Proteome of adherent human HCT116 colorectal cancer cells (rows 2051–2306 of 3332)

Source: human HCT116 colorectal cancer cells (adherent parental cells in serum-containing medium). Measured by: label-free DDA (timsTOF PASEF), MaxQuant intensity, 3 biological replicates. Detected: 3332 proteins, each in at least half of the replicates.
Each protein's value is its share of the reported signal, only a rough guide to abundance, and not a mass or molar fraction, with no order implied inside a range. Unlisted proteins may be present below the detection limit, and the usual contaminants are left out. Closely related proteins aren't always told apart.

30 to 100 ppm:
gene,name
ABCC1,Multidrug resistance-associated protein 1
ABCD3,ATP-binding cassette sub-family D member 3
ABHD11,sn-1-specific diacylglycerol lipase ABHD11
ACADSB,"Short/branched chain specific acyl-CoA dehydrogenase, mitochondrial"
ADAM9,Disintegrin and metalloproteinase domain-containing protein 9
ADD3,Gamma-adducin
ADPRS,ADP-ribosylhydrolase ARH3
AFG2A,ATPase family gene 2 protein homolog A
AKAP8,A-kinase anchor protein 8
AKR7A2/AKR7L,Aflatoxin B1 aldehyde reductase member 2
ARGLU1,Arginine and glutamate-rich protein 1
ARID1A,AT-rich interactive domain-containing protein 1A
ARIH1,E3 ubiquitin-protein ligase ARIH1
ARMC1,Armadillo repeat-containing protein 1
ARPC3,Actin-related protein 2/3 complex subunit 3
ASRGL1,Isoaspartyl peptidase/L-asparaginase
ATG16L1,Autophagy-related protein 16-1
ATG4B,Cysteine protease ATG4B
ATP13A1,Endoplasmic reticulum transmembrane helix translocase
ATP6V1H,V-type proton ATPase subunit H
ATRX,Transcriptional regulator ATRX
BCL2L13,Bcl-2-like protein 13
BIN1,Myc box-dependent-interacting protein 1
BROX,BRO1 domain-containing protein BROX
BUD31,Protein BUD31 homolog
C8orf82,UPF0598 protein C8orf82
CCNB1,G2/mitotic-specific cyclin-B1
CD2AP,CD2-associated protein
CDK2,Cyclin-dependent kinase 2
CHTOP,Chromatin target of PRMT1 protein
CLASP1,CLIP-associating protein 1
CLIP2,CAP-Gly domain-containing linker protein 2
COA7,Cytochrome c oxidase assembly factor 7
COG5,Conserved oligomeric Golgi complex subunit 5
COPG2,Coatomer subunit gamma-2
COPS7A,COP9 signalosome complex subunit 7a
CPD,Carboxypeptidase D
CPNE1,Copine-1
CPSF4,Cleavage and polyadenylation specificity factor subunit 4
CPSF7,Cleavage and polyadenylation specificity factor subunit 7
CSNK1A1,Casein kinase I isoform alpha
CSNK1D/CSNK1E,Casein kinase I isoform delta
CSTF1,Cleavage stimulation factor subunit 1
CTH,Cystathionine gamma-lyase
CTNNBL1,Beta-catenin-like protein 1
CTPS2,CTP synthase 2
CUL4A,Cullin-4A
CUL5,Cullin-5
CUTA,Protein CutA
CYB5A,Cytochrome b5
DBR1,Lariat debranching enzyme
DCAF1,DDB1- and CUL4-associated factor 1
DCK,Deoxycytidine kinase
DDX20,Probable ATP-dependent RNA helicase DDX20
DDX51,ATP-dependent RNA helicase DDX51
DIMT1,Dimethyladenosine transferase
DNAJC10,DnaJ homolog subfamily C member 10
DPF2,Zinc finger protein ubi-d4
DPP7,Dipeptidyl peptidase 2
DYNC2H1,Cytoplasmic dynein 2 heavy chain 1
EEA1,Early endosome antigen 1
EHMT2,Histone-lysine N-methyltransferase EHMT2
EIF4E2,Eukaryotic translation initiation factor 4E type 2
ELP1,Elongator complex protein 1
EML4,Echinoderm microtubule-associated protein-like 4
ERRFI1,ERBB receptor feedback inhibitor 1
FAM107B,Protein FAM107B
FAM169A,Soluble lamin-associated protein of 75 kDa
FAM50A,Protein FAM50A
FAM98B,Protein FAM98B
FAT1,Protocadherin Fat 1
FBXL18,F-box/LRR-repeat protein 18
FKBP15,FK506-binding protein 15
FKBP8,Peptidyl-prolyl cis-trans isomerase FKBP8
FTO,Alpha-ketoglutarate-dependent dioxygenase FTO
GABPA,GA-binding protein alpha chain
GAK,Cyclin-G-associated kinase
GAR1,H/ACA ribonucleoprotein complex subunit 1
GBE1,"1,4-alpha-glucan-branching enzyme"
GDAP1,Ganglioside-induced differentiation-associated protein 1
GDPD1,Lysophospholipase D GDPD1
GNG10,Guanine nucleotide-binding protein G(I)/G(S)/G(O) subunit gamma-10
GNPNAT1,Glucosamine 6-phosphate N-acetyltransferase
GOLM1,Golgi membrane protein 1
GON7,EKC/KEOPS complex subunit GON7
GOSR1,Golgi SNAP receptor complex member 1
GPD1L,Glycerol-3-phosphate dehydrogenase 1-like protein
GTF2E2,Transcription initiation factor IIE subunit beta
H1-4/H1-3,Histone H1.4
HARS2,"Histidine--tRNA ligase, mitochondrial"
HDAC1,Histone deacetylase 1
HEATR6,HEAT repeat-containing protein 6
HELLS,Lymphoid-specific helicase
HIP1R,Huntingtin-interacting protein 1-related protein
HLTF,Helicase-like transcription factor
HOOK1,Protein Hook homolog 1
ICAM1,Intercellular adhesion molecule 1
IGBP1,Immunoglobulin-binding protein 1
ISOC1,Isochorismatase domain-containing protein 1
IST1,IST1 homolog
ITGA6,Integrin alpha-6
JAGN1,Protein jagunal homolog 1
JMJD6,Bifunctional arginine demethylase and lysyl-hydroxylase JMJD6
KDM3B,Lysine-specific demethylase 3B
LAD1,Ladinin-1
LAMTOR1,Ragulator complex protein LAMTOR1
LARP4,La-related protein 4
LARP4B,La-related protein 4B
LEMD2,LEM domain-containing protein 2
LHPP,Phospholysine phosphohistidine inorganic pyrophosphate phosphatase
LRPAP1,Alpha-2-macroglobulin receptor-associated protein
LRRC40,Leucine-rich repeat-containing protein 40
LYN,Tyrosine-protein kinase Lyn
M6PR,Cation-dependent mannose-6-phosphate receptor
MACROD1,ADP-ribose glycohydrolase MACROD1
MAGT1,Dolichyl-diphosphooligosaccharide--protein glycosyltransferase subunit MAGT1
MAP4K4,Mitogen-activated protein kinase kinase kinase kinase 4
MBOAT7,Membrane-bound acylglycerophosphatidylinositol O-acyltransferase MBOAT7
MCU,"Calcium uniporter protein, mitochondrial"
MDN1,Midasin
MEMO1,Protein MEMO1
METTL14,N(6)-adenosine-methyltransferase non-catalytic subunit METTL14
METTL3,N(6)-adenosine-methyltransferase catalytic subunit METTL3
MFAP1,Microfibrillar-associated protein 1
MGME1,Mitochondrial genome maintenance exonuclease 1
MIA3,Transport and Golgi organization protein 1 homolog
MMUT,"Methylmalonyl-CoA mutase, mitochondrial"
MRPL16,Large ribosomal subunit protein uL16m
MRPL50,Large ribosomal subunit protein mL50
MRPL9,Large ribosomal subunit protein bL9m
MRPS18B,Small ribosomal subunit protein mS40
MRPS26,Small ribosomal subunit protein mS26
MTX1,Metaxin-1
NDC1,Nucleoporin NDC1
NDRG3,Protein NDRG3
NDUFA12,NADH dehydrogenase [ubiquinone] 1 alpha subcomplex subunit 12
NDUFB11,"NADH dehydrogenase [ubiquinone] 1 beta subcomplex subunit 11, mitochondrial"
NDUFS5,NADH dehydrogenase [ubiquinone] iron-sulfur protein 5
NDUFS8,"NADH dehydrogenase [ubiquinone] iron-sulfur protein 8, mitochondrial"
NELFE,Negative elongation factor E
NFU1,"NFU1 iron-sulfur cluster scaffold homolog, mitochondrial"
NIF3L1,NIF3-like protein 1
NR2C2AP,Nuclear receptor 2C2-associated protein
NSDHL,"Sterol-4-alpha-carboxylate 3-dehydrogenase, decarboxylating"
NTSR1,Neurotensin receptor type 1
NUBP1,Cytosolic Fe-S cluster assembly factor NUBP1
NUCB1,Nucleobindin-1
NUTF2,Nuclear transport factor 2
OAS3,2'-5'-oligoadenylate synthase 3
OCIAD2,OCIA domain-containing protein 2
OPA1,"Dynamin-like GTPase OPA1, mitochondrial"
ORC3,Origin recognition complex subunit 3
ORC5,Origin recognition complex subunit 5
OTUD6B,Deubiquitinase OTUD6B
PALM2AKAP2,PALM2-AKAP2 fusion protein
PCID2,PCI domain-containing protein 2
PDAP1,28 kDa heat- and acid-stable phosphoprotein
PDCL3,Phosducin-like protein 3
PDIA5,Protein disulfide-isomerase A5
PDPR,"Pyruvate dehydrogenase phosphatase regulatory subunit, mitochondrial"
PFDN1,Prefoldin subunit 1
PFDN4,Prefoldin subunit 4
PFN2,Profilin-2
PHF5A,PHD finger-like domain-containing protein 5A
PIP4K2B,Phosphatidylinositol 5-phosphate 4-kinase type-2 beta
PIR,Pirin
PKIB,cAMP-dependent protein kinase inhibitor beta
PKP2,Plakophilin-2
PLOD3,Multifunctional procollagen lysine hydroxylase and glycosyltransferase LH3
PLRG1,Pleiotropic regulator 1
PMPCA,Mitochondrial-processing peptidase subunit alpha
PNPLA6,Patatin-like phospholipase domain-containing protein 6
POLR1A,DNA-directed RNA polymerase I subunit RPA1
POLR1D,DNA-directed RNA polymerases I and III subunit RPAC2
POLR1E,DNA-directed RNA polymerase I subunit RPA49
POLR1G,DNA-directed RNA polymerase I subunit RPA34
PPFIA1,Liprin-alpha-1
PPIL4,Peptidyl-prolyl cis-trans isomerase-like 4
PPL,Periplakin
PPP1R14B,Protein phosphatase 1 regulatory subunit 14B
PREPL,Prolyl endopeptidase-like
PRKAR2A,cAMP-dependent protein kinase type II-alpha regulatory subunit
PRPF31,U4/U6 small nuclear ribonucleoprotein Prp31
PSMB6,Proteasome subunit beta type-6
PSMG4,Proteasome assembly chaperone 4
PTCD1,"Pentatricopeptide repeat-containing protein 1, mitochondrial"
PTGFRN,Prostaglandin F2 receptor negative regulator
PTPN23,Tyrosine-protein phosphatase non-receptor type 23
PTPRF,Receptor-type tyrosine-protein phosphatase F
PURA,Transcriptional activator protein Pur-alpha
RAB13,Ras-related protein Rab-13
RAD23A,UV excision repair protein RAD23 homolog A
RALY,RNA-binding protein Raly
RANBP9,Ran-binding protein 9
RB1,Retinoblastoma-associated protein
RBM10,RNA-binding protein 10
RBM28,RNA-binding protein 28
RER1,Protein RER1
RETSAT,"All-trans-retinol 13,14-reductase"
RFC2,Replication factor C subunit 2
RGS10,Regulator of G-protein signaling 10
RIMOC1,RAB7A-interacting MON1-CCZ1 complex subunit 1
RNASET2,Ribonuclease T2
RNF2,E3 ubiquitin-protein ligase RING2
RPL29,Large ribosomal subunit protein eL29
RPL35,Large ribosomal subunit protein uL29
RTCA,RNA 3'-terminal phosphate cyclase
RTN3,Reticulon-3
SACM1L,Phosphatidylinositol-3-phosphatase SAC1
SCARB2,Lysosome membrane protein 2
SCO1,"Protein SCO1 homolog, mitochondrial"
SDHC,"Succinate dehydrogenase cytochrome b560 subunit, mitochondrial"
SDSL,Serine dehydratase-like
SGPL1,Sphingosine-1-phosphate lyase 1
SHC1,SHC-transforming protein 1
SLC27A2,Long-chain fatty acid transport protein 2
SMARCA1,SWI/SNF-related matrix-associated actin-dependent regulator of chromatin subfamily A member 1
SMPD4,Sphingomyelin phosphodiesterase 4
SNRPE,Small nuclear ribonucleoprotein E
SP100,Nuclear autoantigen Sp-100
SPINT2,Kunitz-type protease inhibitor 2
SPTLC2,Serine palmitoyltransferase 2
SRSF6,Serine/arginine-rich splicing factor 6
STAT3,Signal transducer and activator of transcription 3
STK10,Serine/threonine-protein kinase 10
STK3,Serine/threonine-protein kinase 3
STRN3,Striatin-3
SUGP2,SURP and G-patch domain-containing protein 2
TAB1,TGF-beta-activated kinase 1 and MAP3K7-binding protein 1
TBC1D15,TBC1 domain family member 15
TDP2,Tyrosyl-DNA phosphodiesterase 2
TERF2,Telomeric repeat-binding factor 2
TEX10,Testis-expressed protein 10
THOC1,THO complex subunit 1
THUMPD3,tRNA (guanine(6)-N(2))-methyltransferase THUMP3
TIMM8A,Mitochondrial import inner membrane translocase subunit Tim8 A
TOR1AIP2,Torsin-1A-interacting protein 2
TRAPPC3,Trafficking protein particle complex subunit 3
TRIOBP,TRIO and F-actin-binding protein
TSFM,"Elongation factor Ts, mitochondrial"
TUBG1/TUBG2,Tubulin gamma-1 chain
TXLNA,Alpha-taxilin
UBE2G1,Ubiquitin-conjugating enzyme E2 G1
UBE2S,Ubiquitin-conjugating enzyme E2 S
UBE3C,Ubiquitin-protein ligase E3C
UBL4A,Ubiquitin-like protein 4A
UTP25,U3 small nucleolar RNA-associated protein 25 homolog
VBP1,Prefoldin subunit 3
WAC,WW domain-containing adapter protein with coiled-coil
WDFY1,WD repeat and FYVE domain-containing protein 1
WDR18,WD repeat-containing protein 18
WDR77,Methylosome protein WDR77
YLPM1,YLP motif-containing protein 1
ZCCHC8,Zinc finger CCHC domain-containing protein 8
ZPR1,Zinc finger protein ZPR1
ZRANB2,Zinc finger Ran-binding domain-containing protein 2